## Danio rerio ppp2r1ba – Protein phosphatase 2, regulatory subunit A, beta a

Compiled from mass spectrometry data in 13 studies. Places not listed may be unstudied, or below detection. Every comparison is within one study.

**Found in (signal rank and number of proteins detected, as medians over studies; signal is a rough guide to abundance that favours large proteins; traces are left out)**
PAC2 cells  rank 200 of 6400 (1 study)
gastrointestinal tract  rank 150 of 1700 (1 study)
testis  rank 120 of 1100 (1 study)
sperm  rank 280 of 4700 (1 study)
atrium  rank 420 of 5300 (1 study)
ventricle  rank 410 of 5000 (1 study)
eye  rank 280 of 1700 (2 studies, 220 to 330)
heart  rank 310 of 1200 (1 study)
telencephalon  rank 250 of 700 (1 study)
tectum and habenula  rank 260 of 720 (1 study)
endothelial cells  rank 460 of 2000 (1 study)
embryo  rank 680 of 3800 (1 study)
liver  rank 1000 of 5200 (1 study)
heart atrium  rank 420 of 830 (1 study)